## DG 23:0_18:1

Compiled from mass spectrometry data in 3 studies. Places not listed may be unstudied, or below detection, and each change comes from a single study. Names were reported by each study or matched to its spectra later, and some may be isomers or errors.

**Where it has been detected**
  cerebellum (Mus musculus) — 2 studies
  medulla (Mus musculus) — 2 studies
  midbrain (Mus musculus) — 2 studies
  pons (Mus musculus) — 2 studies
  thalamus (Mus musculus) — 2 studies
  brain (Mus musculus) — 1 study
  small intestine (Mus musculus) — 1 study
  cerebral cortex (Mus musculus) — 1 study
  hippocampus (Mus musculus) — 1 study
  hypothalamus (Mus musculus) — 1 study
  olfactory bulb (Mus musculus) — 1 study
  basal ganglia (Mus musculus) — 1 study

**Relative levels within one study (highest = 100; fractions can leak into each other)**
  Mus musculus: pons 100, medulla 98, cerebellum 90, thalamus 75, down to olfactory bulb 13

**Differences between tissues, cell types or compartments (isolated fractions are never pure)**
  cerebellum vs cerebral cortex [brain regions of 92-week-old wild-type C57BL/6N mice]: 2.7x higher (n=16)